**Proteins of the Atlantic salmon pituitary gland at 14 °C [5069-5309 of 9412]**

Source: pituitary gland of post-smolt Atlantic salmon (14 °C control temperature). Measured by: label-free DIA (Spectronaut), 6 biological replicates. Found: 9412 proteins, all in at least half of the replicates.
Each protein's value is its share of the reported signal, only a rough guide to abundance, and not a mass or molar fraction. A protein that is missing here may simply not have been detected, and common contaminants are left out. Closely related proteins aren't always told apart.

rank	symbol	protein	share (ppm)	found_in
5069	LOC106595452	Mitotic spindle assembly checkpoint protein MAD1-like	14	6/6
5070	LOC106560379	GDP-L-fucose synthase	14	5/6
5071	LOC106582237	Interferon-induced guanylate-binding protein 1-like isoform X1	14	6/6
5072	LOC106567174	Inactive dipeptidyl peptidase 10-like isoform X1	14	4/6
5073	LOC106570185	Synaptic vesicle glycoprotein 2A-like	14	5/6
5074	pgm1	phosphoglucomutase (alpha-D-glucose-1,6-bisphosphate-dependent)	14	6/6
5075	LOC106585496	Malectin-like	14	6/6
5076	LOC106597112	DnaJ homolog subfamily C member 1-like isoform X1	14	5/6
5077	nup160	Nuclear pore complex protein Nup160	14	6/6
5078	LOC106579465	Pyruvate dehydrogenase E1 component subunit alpha	14	5/6
5079	LOC106565256	aminoacyl-tRNA hydrolase	14	5/6
5080	LOC106576421	Tubby-like protein	14	6/6
5081	LOC106565545	Protein kinase C	14	5/6
5082	LOC106571670	RNA-binding protein 25-like isoform X1	14	6/6
5083	snx33	Sorting nexin	14	6/6
5084	ap2s1	AP complex subunit sigma	14	6/6
5085	LOC106568861	1-acyl-sn-glycerol-3-phosphate acyltransferase	14	6/6
5086	pcyox1l	Prenylcysteine oxidase-like isoform X1	14	6/6
5087	nck2	Cytoplasmic protein	14	5/6
5088	LOC106584835	Stimulated by retinoic acid gene 6 protein homolog	14	5/6
5089	LOC106585818	COMM domain-containing protein 1	14	6/6
5090	LOC106571245	Rab-like protein 6 isoform X2	14	6/6
5091	LOC106582132	ATP-dependent (S)-NAD(P)H-hydrate dehydratase	14	6/6
5092	cask	Peripheral plasma membrane protein CASK isoform X1	14	6/6
5093	appl1	DCC-interacting protein 13-alpha isoform X1	14	6/6
5094	LOC106604328	BTB/POZ domain-containing protein KCTD12-like	14	6/6
5095	LOC106569716	cathepsin X	14	6/6
5096	LOC106581415	Metabotropic glutamate receptor 5-like isoform X3	14	6/6
5097	LOC106605350	Dynactin subunit 3-like	14	6/6
5098	dynlrb2	Dynein light chain roadblock	14	6/6
5099	LOC106579638	Guanine nucleotide-binding protein G(Olf) subunit alpha-like isoform X1	14	5/6
5100	LOC106580606	AP complex subunit sigma	14	6/6
5101	LOC106581043	Apoptosis-inducing factor 3-like isoform X1	14	5/6
5102	LOC106562983	Inactive carboxypeptidase-like protein X2 isoform X1	14	5/6
5103	galk1	Galactokinase isoform X1	14	6/6
5104	QIL1	MICOS complex subunit MIC13	14	6/6
5105	hdhd2	Haloacid dehalogenase-like hydrolase domain-containing protein 2 isoform X1	14	6/6
5106	LOC106588190	Histone-lysine N-methyltransferase SETDB1-B-like	14	6/6
5107	REQU	Zinc finger protein ubi-d4	14	6/6
5108	pex14	Peroxisomal membrane protein PEX14	14	6/6
5109	naa40	N-alpha-acetyltransferase 40	14	6/6
5110	ypel5	Protein yippee-like	14	6/6
5111	LOC106587329	Ubiquitin carboxyl-terminal hydrolase	14	6/6
5112	ddx20	RNA helicase	14	5/6
5113	LOC106567139	Ceramide-1-phosphate transfer protein-like	14	6/6
5114	GSTA3	glutathione transferase	14	6/6
5115	LOC106586687	Amyloid-beta A4 protein	14	6/6
5116	ERGI2	Endoplasmic reticulum-Golgi intermediate compartment protein	14	6/6
5117	LOC106611847	Protocadherin alpha-8-like	14	6/6
5118	LOC106603165	Cofilin-2-like isoform X2	14	6/6
5119	CNDP1	Beta-Ala-His dipeptidase	14	6/6
5120	LOC106596382	ubiquitinyl hydrolase 1	14	6/6
5121	LOC106568395	Sorting nexin	14	6/6
5122	mtm1	Phosphatidylinositol-3,5-bisphosphate 3-phosphatase	14	6/6
5123	LOC106579752	Phospholipid scramblase	14	5/6
5124	ppp1r13l	RelA-associated inhibitor	13	6/6
5125	LOC106608928	Phosphatidylinositol-3,5-bisphosphate 3-phosphatase	13	6/6
5126	LOC106561692	Filamin-C-like isoform X1	13	6/6
5127	LOC106567581	Protein LAP2-like isoform X1	13	6/6
5128	LOC106574482	Interferon-induced protein 44-like	13	6/6
5129	LOC106601304	GTPase IMAP family member 2-like	13	6/6
5130	LOC106590382	LIM zinc-binding domain-containing Nebulette-like	13	6/6
5131	LOC106593802	Epidermal growth factor receptor kinase substrate 8-like	13	5/6
5132	PDCL3	Phosducin-like 3-1	13	6/6
5133	LOC106580774	Tubulin-specific chaperone cofactor E-like protein isoform X1	13	6/6
5134	neto2	Neuropilin and tolloid-like protein 2	13	6/6
5135	ARPC3	Actin-related protein 2/3 complex subunit 3	13	6/6
5136	dis3	Exosome complex exonuclease RRP44 isoform X3	13	6/6
5137	LOC106565640	Rootletin-like isoform X1	13	6/6
5138	dhrs7b	Dehydrogenase/reductase SDR family member 7B isoform X2	13	6/6
5139	DPOD1	DNA polymerase	13	6/6
5140	gfm1	Elongation factor G, mitochondrial	13	6/6
5141	EXOS7	Exosome complex exonuclease RRP42	13	6/6
5142	prpf3	U4/U6 small nuclear ribonucleoprotein Prp3	13	5/6
5143	LOC106580918	Mitochondrial fission factor	13	6/6
5144	LOC106612818	Ribosome maturation protein SBDS	13	6/6
5145	MARCS	Myristoylated alanine-rich C-kinase substrate	13	6/6
5146	LOC106573189	Mitochondrial glutamate carrier 1-like isoform X1	13	5/6
5147	LOC106586326	Dynein light intermediate chain	13	6/6
5148	LOC106587453	Protein LTV1 homolog	13	6/6
5149	LOC106568602	Disabled homolog 2-interacting protein-like isoform X1	13	6/6
5150	LOC106607941	Protein SOGA3-like	13	5/6
5151	LOC106611179	Melanoma inhibitory activity protein 3-like isoform X1	13	6/6
5152	LOC106571317	Tyrosine-protein kinase	13	6/6
5153	ccd92	Coiled-coil domain-containing protein 92 isoform X1	13	5/6
5154	LOC106582180	BTB/POZ domain-containing protein KCTD4-like	13	6/6
5155	LOC106581227	Sialate O-acetylesterase-like	13	6/6
5156	LOC106571569	Transcriptional repressor protein YY1-like isoform X1	13	6/6
5157	LOC106581384	Stromal interaction molecule 1-like isoform X1	13	6/6
5158	LOC106605492	Glutamate receptor	13	3/6
5159	emc4	ER membrane protein complex subunit 4	13	6/6
5160	LOC106568849	28S ribosomal protein S2, mitochondrial-like	13	6/6
5161	LOC106595429	Cdc42-interacting protein 4 homolog isoform X1	13	6/6
5162	LOC106567700	Phosphatidylinositol 3-kinase regulatory subunit alpha	13	6/6
5163	LOC106587400	Lysozyme G-like	13	6/6
5164	rpb4	DNA-directed RNA polymerase subunit	13	5/6
5165	LOC106572354	6-phosphofructo-2-kinase/fructose-2, 6-bisphosphatase 2-like isoform X1	13	5/6
5166	pnisr	Arginine/serine-rich protein PNISR isoform X1	13	6/6
5167	LOC106580628	Niban-like protein 1 isoform X1	13	6/6
5168	LOC106568173	Nipped-B protein	13	5/6
5169	LOC106577878	Ubiquitin carboxyl-terminal hydrolase	13	6/6
5170	sdr39u1	Epimerase family protein SDR39U1	13	6/6
5171	LOC106570415	Protein NDRG1-like isoform X2	13	6/6
5172	tgfbi	Transforming growth factor-beta-induced protein ig-h3 precursor	13	6/6
5173	LOC106610811	Histone deacetylase	13	6/6
5174	zyx	Zyxin isoform X1	13	6/6
5175	LOC106565741	D-arabinitol 2-dehydrogenase [ribulose-forming]	13	6/6
5176	wdr54	WD repeat-containing protein 54	13	5/6
5177	LOC106583676	Phosphorylated CTD-interacting factor 1-like	13	6/6
5178	LOC106587690	Vacuolar protein sorting-associated protein 33B isoform X1	13	6/6
5179	LOC106568018	Ras-related protein Rab-24-like	13	6/6
5180	LOC106587908	ADP-ribosylation factor GTPase-activating protein 2-like	13	6/6
5181	LOC106566851	MICOS complex subunit MIC10	13	6/6
5182	LOC106602941	Serine/threonine-protein kinase 26-like isoform X2	13	6/6
5183	LOC106604139	Matrin-3-like	13	5/6
5184	LOC106602380	Neuronal membrane glycoprotein M6-a isoform X1	13	5/6
5185	LOC106568580	A-kinase anchor protein 2-like	13	6/6
5186	LOC106562100	Ubiquitin carboxyl-terminal hydrolase 47	13	6/6
5187	LOC106613967	Flavin-containing monooxygenase	13	6/6
5188	LOC106612549	Amine oxidase	13	5/6
5189	CSTF3	Cleavage stimulation factor 77 kDa subunit	13	6/6
5190	LOC106604364	Thiosulfate sulfurtransferase/rhodanese-like domain-containing protein 1	13	6/6
5191	LOC106573579	Phospholipid hydroperoxide glutathione peroxidase, mitochondrial-like isoform X1	13	6/6
5192	mcu	Calcium uniporter protein	13	6/6
5193	LOC106573384	Hypoxanthine phosphoribosyltransferase	13	6/6
5194	LOC106561539	tryptophan 5-monooxygenase	13	3/6
5195	LOC106577505	Apolipoprotein A-IV-like	13	6/6
5196	LOC106576502	Protein FAM3C-like	13	6/6
5197	LOC106577754	Annexin A7-like	13	6/6
5198	pddc1	Parkinson disease 7 domain-containing protein 1 isoform X1	13	6/6
5199	ncor1	Nuclear receptor corepressor 1 isoform X1	13	6/6
5200	dynlt1	Dynein light chain Tctex-type 1 isoform X1	13	6/6
5201	LOC106605012	inositol-polyphosphate 5-phosphatase	13	6/6
5202	tdrkh	Tudor and KH domain-containing protein isoform X1	13	6/6
5203	LOC106584033	Adenylate kinase 4, mitochondrial	13	6/6
5204	LOC106576110	Neural Wiskott-Aldrich syndrome protein-like isoform X1	13	6/6
5205	SAT2	Diamine N-acetyltransferase 2	13	5/6
5206	LOC106605762	Cdc42 effector protein 5	13	6/6
5207	ABCF2	ATP-binding cassette sub-family F member 2	13	6/6
5208	LOC106577760	PERQ amino acid-rich with GYF domain-containing protein 1-like isoform X1	13	6/6
5209	epn4	Clathrin interactor 1 isoform X1	13	6/6
5210	LOC100286654	peptidylprolyl isomerase	13	5/6
5211	DGOD	L-fuconate dehydratase	13	6/6
5212	LOC106579799	Somatostatin-1A	13	5/6
5213	LOC106603776	Ribosomal protein S6 kinase	13	6/6
5214	LOC106564698	AP2-associated protein kinase 1-like isoform X1	13	6/6
5215	pin4	Peptidyl-prolyl cis-trans isomerase	13	6/6
5216	LOC106571892	FYVE, RhoGEF and PH domain-containing protein 3-like isoform X1	13	6/6
5217	trappc11	Trafficking protein particle complex subunit 11	13	6/6
5218	LOC106563845	dolichyl-phosphate beta-glucosyltransferase	13	5/6
5219	plcg1	1-phosphatidylinositol 4,5-bisphosphate phosphodiesterase gamma	13	6/6
5220	LOC106567261	F-box only protein 6-like isoform X1	13	6/6
5221	LOC106571994	UPF0688 protein C1orf174 homolog	13	6/6
5222	LOC106602024	Sorting nexin	13	6/6
5223	LOC106569837	non-specific serine/threonine protein kinase	13	6/6
5224	LOC106583239	SWI/SNF complex subunit SMARCC2-like isoform X1	13	6/6
5225	LOC106563398	Protein PBDC1-like	13	6/6
5226	DTBP1	Dysbindin	13	6/6
5227	LOC106586434	Low-density lipoprotein receptor-related protein 1B-like isoform X1	13	5/6
5228	LOC106611034	Autophagy-related protein 2 homolog B-like isoform X1	13	5/6
5229	LOC106586164	Striatin-like isoform X1	13	6/6
5230	LOC106612082	N-terminal kinase-like protein isoform X1	13	6/6
5231	LOC106570622	CD5 antigen-like isoform X1	13	6/6
5232	LOC106566113	Copine-5	13	5/6
5233	LOC106573504	Talin-2 isoform X1	13	6/6
5234	PFD2	Prefoldin subunit 2	13	6/6
5235	pitx1	Homeobox protein	13	5/6
5236	LOC106613578	ELAV-like protein	13	6/6
5237	PTPS	6-pyruvoyl tetrahydrobiopterin synthase	13	6/6
5238	LOC106586321	Kinesin-like protein	13	5/6
5239	LOC106586504	Neuroligin-4, X-linked-like isoform X1	13	5/6
5240	vps13c	Vacuolar protein sorting-associated protein 13C	13	6/6
5241	LOC106574096	Lipoma-preferred partner homolog	13	6/6
5242	LOC106582972	4'-phosphopantetheine phosphatase	13	6/6
5243	LOC106587506	Caprin-1-like isoform X2	13	6/6
5244	sugt1	Protein SGT1 homolog isoform X1	13	6/6
5245	LOC106579004	Stress-activated protein kinase JNK	13	6/6
5246	LOC106564571	Glutaryl-CoA dehydrogenase, mitochondrial-like	13	5/6
5247	LOC106587509	sn-1-specific diacylglycerol lipase	13	5/6
5248	LOC106563006	G protein-coupled receptor kinase	13	5/6
5249	LOC106564143	Ankyrin repeat and LEM domain-containing protein 2-like	13	6/6
5250	ciapin1-A	Anamorsin-A	13	5/6
5251	LOC106576417	Serine/threonine-protein kinase 38-like	13	6/6
5252	LOC106610664	peptide-methionine (S)-S-oxide reductase	13	6/6
5253	gfod1	Glucose-fructose oxidoreductase domain-containing protein 1	13	6/6
5254	LOC106576580	Ubiquitin-like modifier-activating enzyme 6	13	6/6
5255	CD027	C4orf27 homolog	13	6/6
5256	LOC106563687	Sorting nexin-12-like isoform X1	13	5/6
5257	RRS1	Ribosome biogenesis regulatory protein	13	5/6
5258	mrps10	28S ribosomal protein S10, mitochondrial	13	6/6
5259	LOC106613093	Zinc finger protein 883-like	13	6/6
5260	LOC106578592	Cadherin-6-like	13	5/6
5261	LOC106603731	TIP41-like protein	13	6/6
5262	LOC106603102	RNA methyltransferase	13	5/6
5263	LOC106583882	26S proteasome non-ATPase regulatory subunit 11-like isoform X1	13	6/6
5264	vps26b	Vacuolar protein sorting-associated protein 26B	13	6/6
5265	stxb6	Syntaxin-binding protein 6 isoform X1	13	4/6
5266	LOC106604302	Cohesin subunit SA	13	6/6
5267	gba2	Non-lysosomal glucosylceramidase	13	6/6
5268	RSPH1	Radial spoke head 1 homolog	13	5/6
5269	LOC106585541	Collagen alpha-6(VI) chain-like	13	6/6
5270	LOC106567116	Phospholipid-transporting ATPase	13	5/6
5271	LOC106600642	Phosphatidylinositol transfer protein beta isoform-like isoform X1	13	6/6
5272	LOC106603362	Platelet-activating factor acetylhydrolase IB subunit beta-like	13	6/6
5273	TRNT1	CCA tRNA nucleotidyltransferase 1, mitochondrial isoform X1	13	6/6
5274	COQ9	Ubiquinone biosynthesis protein	13	5/6
5275	LOC106612606	Serine/arginine-rich splicing factor 7-like isoform X2	13	6/6
5276	LOC106560500	Torsin-1A-interacting protein 2-like isoform X1	13	6/6
5277	LOC106584159	Transforming growth factor beta receptor type 3-like	13	6/6
5278	kiaa0513	Uncharacterized protein KIAA0513 homolog isoform X1	13	5/6
5279	LOC106600579	von Willebrand factor A domain-containing protein 5B1-like	13	5/6
5280	LOC106560521	Probable rRNA-processing protein EBP2	13	6/6
5281	LOC106578452	Protein-serine/threonine kinase	13	6/6
5282	LOC106570014	Adenylate kinase 2, mitochondrial	13	6/6
5283	LOC106571302	Nucleoporin Nup43-like	13	6/6
5284	arhgap18	Rho GTPase-activating protein 18 isoform X1	13	6/6
5285	sdcbp	Syntenin-1 isoform X2	13	6/6
5286	LOC106567107	V-type proton ATPase subunit S1-like	13	6/6
5287	TGM1	Protein-glutamine gamma-glutamyltransferase K	13	6/6
5288	SMS1A	Somatostatin-1A	13	5/6
5289	LOC106560979	Plexin-B2-like	13	6/6
5290	dguok	Deoxyguanosine kinase, mitochondrial isoform X1	13	5/6
5291	LOC106608993	Splicing factor 3B subunit 2-like isoform X1	13	6/6
5292	LOC106599484	La-related protein 4B-like	13	6/6
5293	pnpt1	polyribonucleotide nucleotidyltransferase	13	6/6
5294	cssa28h16orf62	VPS35 endosomal protein-sorting factor-like	13	6/6
5295	map3k5	mitogen-activated protein kinase kinase kinase	13	5/6
5296	utp3	Something about silencing protein 10 isoform X1	13	6/6
5297	LOC106599535	PERQ amino acid-rich with GYF domain-containing protein 2-like isoform X1	13	6/6
5298	LOC106582025	Rho guanine nucleotide exchange factor 7-like isoform X2	13	6/6
5299	LOC106567220	YTH domain-containing family protein	13	6/6
5300	RPE	Ribulose-phosphate 3-epimerase	13	6/6
5301	opcml	Opioid-binding protein/cell adhesion molecule isoform X1	13	5/6
5302	LOC106589477	SAP30-binding protein-like isoform X1	13	6/6
5303	LOC106571990	Leucine-rich repeat-containing protein 47-like	13	5/6
5304	LOC100380741	Protein kinase C-binding protein NELL2	13	5/6
5305	LOC106568356	fructose-bisphosphatase	13	5/6
5306	gripap1	GRIP1-associated protein 1 isoform X1	13	6/6
5307	slc30a7	Zinc transporter	13	6/6
5308	LOC106600432	Rho-associated protein kinase	13	6/6
5309	LOC100136420	Lysozyme g	13	6/6